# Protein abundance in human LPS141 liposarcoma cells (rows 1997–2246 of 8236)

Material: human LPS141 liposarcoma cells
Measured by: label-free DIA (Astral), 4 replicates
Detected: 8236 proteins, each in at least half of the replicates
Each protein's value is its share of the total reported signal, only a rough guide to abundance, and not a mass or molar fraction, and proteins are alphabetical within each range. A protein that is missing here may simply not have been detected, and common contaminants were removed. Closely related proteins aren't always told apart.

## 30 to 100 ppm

| gene | description |
| --- | --- |
| AAAS | Aladin |
| AARSD1 | Alanyl-tRNA editing protein Aarsd1 |
| AATF | Protein AATF |
| ABHD10 | Palmitoyl-protein thioesterase ABHD10, mitochondrial |
| ACIN1 | Apoptotic chromatin condensation inducer in the nucleus |
| ACO1 | Cytoplasmic aconitate hydratase |
| ADI1 | Acireductone dioxygenase |
| AGFG1 | Arf-GAP domain and FG repeat-containing protein 1 |
| AIFM2 | Ferroptosis suppressor protein 1 |
| AKAP13 | A-kinase anchor protein 13 |
| ALDH1B1 | Aldehyde dehydrogenase X, mitochondrial |
| ANPEP | Aminopeptidase N |
| AP1S1 | AP-1 complex subunit sigma-1A |
| AP3S1 | AP-3 complex subunit sigma-1 |
| ARHGEF7 | Rho guanine nucleotide exchange factor 7 |
| ARID1A | AT-rich interactive domain-containing protein 1A |
| ARIH1 | E3 ubiquitin-protein ligase ARIH1 |
| ATP1A2 | Sodium/potassium-transporting ATPase subunit alpha-2 |
| BAIAP2 | BAR/IMD domain-containing adapter protein 2 |
| BCAS2 | Pre-mRNA-splicing factor SPF27 |
| BLM | RecQ-like DNA helicase BLM |
| C11orf68 | UPF0696 protein C11orf68 |
| CACNA1E | Voltage-dependent R-type calcium channel subunit alpha-1E |
| CAP2 | Adenylyl cyclase-associated protein 2 |
| CAST | Calpastatin |
| CCDC6 | Coiled-coil domain-containing protein 6 |
| CD2AP | CD2-associated protein |
| CD70 | CD70 antigen |
| CEP170 | Centrosomal protein of 170 kDa |
| CFAP20 | Cilia- and flagella-associated protein 20 |
| CFAP36 | Cilia- and flagella-associated protein 36 |
| CHAF1B | Chromatin assembly factor 1 subunit B |
| CHAMP1 | Chromosome alignment-maintaining phosphoprotein 1 |
| CHERP | Calcium homeostasis endoplasmic reticulum protein |
| CHP1 | Calcineurin B homologous protein 1 |
| CKMT1A | Creatine kinase U-type, mitochondrial |
| CLIP1 | CAP-Gly domain-containing linker protein 1 |
| CLN6 | Ceroid-lipofuscinosis neuronal protein 6 |
| CLPP | ATP-dependent Clp protease proteolytic subunit, mitochondrial |
| CMSS1 | Protein CMSS1 |
| CMTM6 | CKLF-like MARVEL transmembrane domain-containing protein 6 |
| COA3 | Cytochrome c oxidase assembly factor 3 homolog, mitochondrial |
| COA7 | Cytochrome c oxidase assembly factor 7 |
| COL5A1 | Collagen alpha-1(V) chain |
| COL6A2 | Collagen alpha-2(VI) chain |
| COPG2 | Coatomer subunit gamma-2 |
| CPM | Carboxypeptidase M |
| CPT1A | Carnitine O-palmitoyltransferase 1, liver isoform |
| CSTF2 | Cleavage stimulation factor subunit 2 |
| CTNNBL1 | Beta-catenin-like protein 1 |
| CUL4A | Cullin-4A |
| CWC15 | Spliceosome-associated protein CWC15 homolog |
| CYB5R1 | NADH-cytochrome b5 reductase 1 |
| CYFIP1 | Cytoplasmic FMR1-interacting protein 1 |
| DCK | Deoxycytidine kinase |
| DDX3Y | ATP-dependent RNA helicase DDX3Y |
| DDX54 | ATP-dependent RNA helicase DDX54 |
| DERA | Deoxyribose-phosphate aldolase |
| DHCR7 | 7-dehydrocholesterol reductase |
| DHX36 | ATP-dependent DNA/RNA helicase DHX36 |
| DIP2B | Disco-interacting protein 2 homolog B |
| DIS3 | Exosome complex exonuclease RRP44 |
| DNAJB4 | DnaJ homolog subfamily B member 4 |
| DNAJC1 | DnaJ homolog subfamily C member 1 |
| DNAJC19 | Mitochondrial import inner membrane translocase subunit TIM14 |
| DOCK9 | Dedicator of cytokinesis protein 9 |
| DPH5 | Diphthine methyl ester synthase |
| DPM1 | Dolichol-phosphate mannosyltransferase subunit 1 |
| DTD1 | D-aminoacyl-tRNA deacylase 1 |
| ECHDC1 | Ethylmalonyl-CoA decarboxylase |
| EEA1 | Early endosome antigen 1 |
| ELAVL3/ELAVL4/ELAVL2 | ELAV-like protein 3 |
| EMC2 | ER membrane protein complex subunit 2 |
| EPDR1 | Mammalian ependymin-related protein 1 |
| ERBIN | Erbin |
| ERC1 | ELKS/Rab6-interacting/CAST family member 1 |
| ETHE1 | Persulfide dioxygenase ETHE1, mitochondrial |
| EXOC6B | Exocyst complex component 6B |
| FAH | Fumarylacetoacetase |
| FAM120A | Constitutive coactivator of PPAR-gamma-like protein 1 |
| FAM98A | Protein FAM98A |
| FARSA | Phenylalanine--tRNA ligase alpha subunit |
| FDX1 | Adrenodoxin, mitochondrial |
| GABPA | GA-binding protein alpha chain |
| GMPPA | Mannose-1-phosphate guanylyltransferase regulatory subunit alpha |
| GNA13 | Guanine nucleotide-binding protein subunit alpha-13 |
| GNL2 | Nucleolar GTP-binding protein 2 |
| GOLGA4 | Golgin subfamily A member 4 |
| GOLT1B | Vesicle transport protein GOT1B |
| GOSR2 | Golgi SNAP receptor complex member 2 |
| GPX1 | Glutathione peroxidase 1 |
| GRPEL1 | GrpE protein homolog 1, mitochondrial |
| GTF2F1 | General transcription factor IIF subunit 1 |
| GTPBP3 | 5-taurinomethyluridine-[tRNA] synthase subunit GTPB3, mitochondrial |
| HEXA | Beta-hexosaminidase subunit alpha |
| HIRIP3 | HIRA-interacting protein 3 |
| HLA-G | HLA class I histocompatibility antigen, alpha chain G |
| HLA-H | Putative HLA class I histocompatibility antigen, alpha chain H |
| IGFBP7 | Insulin-like growth factor-binding protein 7 |
| IK | Protein Red |
| IKBIP | Inhibitor of nuclear factor kappa-B kinase-interacting protein |
| IMP4 | U3 small nucleolar ribonucleoprotein protein IMP4 |
| IPO11 | Importin-11 |
| IQGAP3 | Ras GTPase-activating-like protein IQGAP3 |
| ITGA5 | Integrin alpha-5 |
| IWS1 | Protein IWS1 homolog |
| KIF2A | Kinesin-like protein KIF2A |
| KIF4A | Chromosome-associated kinesin KIF4A |
| KPNA1 | Importin subunit alpha-5 |
| L3HYPDH | Trans-3-hydroxy-L-proline dehydratase |
| LACTB | Serine beta-lactamase-like protein LACTB, mitochondrial |
| LAMTOR4 | Ragulator complex protein LAMTOR4 |
| LANCL1 | Glutathione S-transferase LANCL1 |
| LAS1L | Ribosomal biogenesis protein LAS1L |
| LCMT1 | Leucine carboxyl methyltransferase 1 |
| LETM1 | Mitochondrial proton/calcium exchanger protein |
| LMCD1 | LIM and cysteine-rich domains protein 1 |
| LRRC40 | Leucine-rich repeat-containing protein 40 |
| LUC7L | Putative RNA-binding protein Luc7-like 1 |
| MAP1A | Microtubule-associated protein 1A |
| MAPKAPK5 | MAP kinase-activated protein kinase 5 |
| MARCHF5 | E3 ubiquitin-protein ligase MARCHF5 |
| METTL5 | rRNA N(6)-adenosine-methyltransferase METTL5 |
| MKRN2 | E3 ubiquitin-protein ligase makorin-2 |
| MPRIP | Myosin phosphatase Rho-interacting protein |
| MRPL12 | Large ribosomal subunit protein bL12m |
| MRPL15 | Large ribosomal subunit protein uL15m |
| MRPL27 | Large ribosomal subunit protein bL27m |
| MRPS18A | Large ribosomal subunit protein mL66 |
| MRPS6 | Small ribosomal subunit protein bS6m |
| MRPS7 | Small ribosomal subunit protein uS7m |
| NACA4P | Putative nascent polypeptide-associated complex subunit alpha-like protein |
| NAPG | Gamma-soluble NSF attachment protein |
| NCAM1 | Neural cell adhesion molecule 1 |
| NCDN | Neurochondrin |
| NCOA5 | Nuclear receptor coactivator 5 |
| NDC80 | Kinetochore protein NDC80 homolog |
| NDUFB10 | NADH dehydrogenase [ubiquinone] 1 beta subcomplex subunit 10 |
| NDUFS6 | NADH dehydrogenase [ubiquinone] iron-sulfur protein 6, mitochondrial |
| NDUFS8 | NADH dehydrogenase [ubiquinone] iron-sulfur protein 8, mitochondrial |
| NFKB1 | Nuclear factor NF-kappa-B p105 subunit |
| NOB1 | RNA-binding protein NOB1 |
| NOL10 | Nucleolar protein 10 |
| NOL11 | Nucleolar protein 11 |
| NSDHL | Sterol-4-alpha-carboxylate 3-dehydrogenase, decarboxylating |
| NT5DC1 | 5'-nucleotidase domain-containing protein 1 |
| NUDCD3 | NudC domain-containing protein 3 |
| NUF2 | Kinetochore protein Nuf2 |
| NUFIP2 | FMR1-interacting protein NUFIP2 |
| NUP35 | Nucleoporin NUP35 |
| NUP58 | Nucleoporin p58/p45 |
| NUP62 | Nuclear pore glycoprotein p62 |
| NXF1 | Nuclear RNA export factor 1 |
| OR5K1/OR5K2 | Olfactory receptor 5K1 |
| ORC6 | Origin recognition complex subunit 6 |
| OSBP | Oxysterol-binding protein 1 |
| OSTF1 | Osteoclast-stimulating factor 1 |
| OTUD6B | Deubiquitinase OTUD6B |
| PAF1 | RNA polymerase II-associated factor 1 homolog |
| PALS1 | Protein PALS1 |
| PC | Pyruvate carboxylase, mitochondrial |
| PCK2 | Phosphoenolpyruvate carboxykinase [GTP], mitochondrial |
| PCLAF | PCNA-associated factor |
| PIGT | GPI-anchor transamidase component PIGT |
| PITRM1 | Presequence protease, mitochondrial |
| PLCB3 | 1-phosphatidylinositol 4,5-bisphosphate phosphodiesterase beta-3 |
| PODXL | Podocalyxin |
| POFUT1 | GDP-fucose protein O-fucosyltransferase 1 |
| POLDIP3 | Polymerase delta-interacting protein 3 |
| POLR2K | DNA-directed RNA polymerases I, II, and III subunit RPABC4 |
| PPFIA1 | Liprin-alpha-1 |
| PPIC | Peptidyl-prolyl cis-trans isomerase C |
| PPIL4 | Peptidyl-prolyl cis-trans isomerase-like 4 |
| PPP2R5D | Serine/threonine-protein phosphatase 2A 56 kDa regulatory subunit delta isoform |
| PPP3R1 | Calcineurin subunit B type 1 |
| PPP4C | Serine/threonine-protein phosphatase 4 catalytic subunit |
| PTBP3 | Polypyrimidine tract-binding protein 3 |
| PTGES2 | Prostaglandin E synthase 2 |
| RAB11A | Ras-related protein Rab-11A |
| RAD21 | Double-strand-break repair protein rad21 homolog |
| RAD50 | DNA repair protein RAD50 |
| RAP2B | Ras-related protein Rap-2b |
| RBBP6 | E3 ubiquitin-protein ligase RBBP6 |
| RBM19 | Probable RNA-binding protein 19 |
| RBM26 | RNA-binding protein 26 |
| RFC5 | Replication factor C subunit 5 |
| RIC8A | Chaperone Ric-8A |
| RNF2 | E3 ubiquitin-protein ligase RING2 |
| RPF1 | Ribosome production factor 1 |
| RPP30 | Ribonuclease P protein subunit p30 |
| RPS6KA3 | Ribosomal protein S6 kinase alpha-3 |
| RRP15 | RRP15-like protein |
| RRP1B | Ribosomal RNA processing protein 1 homolog B |
| RTF2 | Replication termination factor 2 |
| RTN1 | Reticulon-1 |
| S100A16 | Protein S100-A16 |
| SCD | Stearoyl-CoA desaturase |
| SCPEP1 | Retinoid-inducible serine carboxypeptidase |
| SEH1L | Nucleoporin SEH1 |
| SERPINB8 | Serpin B8 |
| SFN | 14-3-3 protein sigma |
| SLC39A14 | Metal cation symporter ZIP14 |
| SLC39A9 | Zinc transporter ZIP9 |
| SLC4A1AP | Kanadaptin |
| SLX9 | Ribosome biogenesis protein SLX9 homolog |
| SMARCC2 | SWI/SNF complex subunit SMARCC2 |
| SMNDC1 | Survival of motor neuron-related-splicing factor 30 |
| SNW1 | SNW domain-containing protein 1 |
| SOX9 | Transcription factor SOX-9 |
| SPR | Sepiapterin reductase |
| SRA1 | Steroid receptor RNA activator 1 |
| SRP19 | Signal recognition particle 19 kDa protein |
| STAU2 | Double-stranded RNA-binding protein Staufen homolog 2 |
| STK10 | Serine/threonine-protein kinase 10 |
| SUMF2 | Inactive C-alpha-formylglycine-generating enzyme 2 |
| SUPT4H1 | Transcription elongation factor SPT4 |
| SUPT6H | Transcription elongation factor SPT6 |
| SURF6 | Surfeit locus protein 6 |
| SZRD1 | SUZ RNA-binding domain-containing |
| TACO1 | Translational activator of cytochrome c oxidase 1 |
| TBCD | Tubulin-specific chaperone D |
| TBCE | Tubulin-specific chaperone E |
| TEX10 | Testis-expressed protein 10 |
| THOC6 | THO complex subunit 6 |
| TMEM167A | Protein kish-A |
| TOE1 | Target of EGR1 protein 1 |
| TPD52 | Tumor protein D52 |
| TRAPPC13 | Trafficking protein particle complex subunit 13 |
| TRIP10 | Cdc42-interacting protein 4 |
| TRMT1 | tRNA (guanine(26)-N(2))-dimethyltransferase |
| TRMT61A | tRNA (adenine(58)-N(1))-methyltransferase catalytic subunit TRMT61A |
| TSR1 | Pre-rRNA-processing protein TSR1 homolog |
| TTLL12 | Tubulin--tyrosine ligase-like protein 12 |
| TXNL1 | Thioredoxin-like protein 1 |
| UBASH3B | Ubiquitin-associated and SH3 domain-containing protein B |
| UBE3A | Ubiquitin-protein ligase E3A |
| UROD | Uroporphyrinogen decarboxylase |
| USP10 | Ubiquitin carboxyl-terminal hydrolase 10 |
| UTP20 | Small subunit processome component 20 homolog |
| WAPL | Wings apart-like protein homolog |
| WASF2 | Actin-binding protein WASF2 |
| WDFY1 | WD repeat and FYVE domain-containing protein 1 |
| WDR36 | WD repeat-containing protein 36 |
| WDR5 | WD repeat-containing protein 5 |
| XPO6 | Exportin-6 |
| YAP1 | Transcriptional coactivator YAP1 |
| ZC3H14 | Zinc finger CCCH domain-containing protein 14 |
| ZC3HAV1 | Zinc finger CCCH-type antiviral protein 1 |
| ZNF326 | DBIRD complex subunit ZNF326 |
| ZNF622 | Cytoplasmic 60S subunit biogenesis factor ZNF622 |